Clca3a2 – Chloride channel accessory 3A2, Mus musculus

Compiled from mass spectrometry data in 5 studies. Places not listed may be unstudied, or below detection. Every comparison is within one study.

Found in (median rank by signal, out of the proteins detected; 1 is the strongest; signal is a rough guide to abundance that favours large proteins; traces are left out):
  sperm | no. 1100 of 4600 (2 studies, 750 to 1400)
  skin | no. 2300 of 5500 (2 studies, 1600 to 3000)

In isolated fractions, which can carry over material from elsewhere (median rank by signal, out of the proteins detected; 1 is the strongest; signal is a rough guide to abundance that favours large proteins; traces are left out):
  K7M2 cells, extracellular vesicles | no. 150 of 700 (1 study)